Plasmodium falciparum PF3D7_0705400, DNA helicase

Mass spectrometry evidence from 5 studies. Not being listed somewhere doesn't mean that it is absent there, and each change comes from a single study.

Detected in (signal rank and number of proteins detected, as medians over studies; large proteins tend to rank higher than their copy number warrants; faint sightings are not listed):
  stage V gametocytes	no. 320 of 2300 (1 study)
  asexual blood stage (Plasmodium falciparum with Homo sapiens)	no. 670 of 5900 (1 study)
  cultured cells	no. 800 of 3500 (1 study)
  cultured cells (Plasmodium falciparum with Homo sapiens)	no. 1000 of 2500 (1 study)

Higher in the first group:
  asexual blood-stage Plasmodium falciparum 3D7 RBX1-HA DiCre parasites | rapamycin-induced RBX1 knockout vs DMSO, harvested at 44 h | 1.9x (n=5)

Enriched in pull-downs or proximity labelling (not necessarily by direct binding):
  anti-HA immunoprecipitates from Plasmodium falciparum DiCre clone II3 parasites in human erythrocytes at 16 h post-invasion | PfAP2-P-3HA pull-down vs control pull-down | quantified only in PfAP2-P-3HA IP (n=3)